== Clostridioides difficile CD630_32050 Nitroreductase ==

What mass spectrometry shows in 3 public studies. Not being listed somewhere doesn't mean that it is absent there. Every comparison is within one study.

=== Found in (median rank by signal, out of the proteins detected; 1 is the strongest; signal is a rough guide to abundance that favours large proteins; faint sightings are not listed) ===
cultured cells: rank 380 of 1600 (3 studies, 320 to 690)
cultured cells (Clostridioides difficile with Agathobacter rectalis): rank 420 of 1700 (1 study)

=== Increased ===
co-culture with Agathobacter rectalis vs mono-culture [Clostridioides difficile 630 grown anaerobically in mGAM medium]: 1.8x (n=4)